# ADAM metallopeptidase domain 17 (ADAM17) in Chlorocebus sabaeus [A0A0D9R472]

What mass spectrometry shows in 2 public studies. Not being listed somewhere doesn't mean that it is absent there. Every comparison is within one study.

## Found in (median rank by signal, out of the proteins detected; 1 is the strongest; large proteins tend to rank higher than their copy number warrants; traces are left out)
Vero E6 cells: no. 2900 of 6100 (1 study)
Vero E6 cells (Chlorocebus sabaeus with Severe acute respiratory syndrome coronavirus 2): no. 3200 of 6100 (1 study)
COS-7 cells: no. 4800 of 7900 (1 study)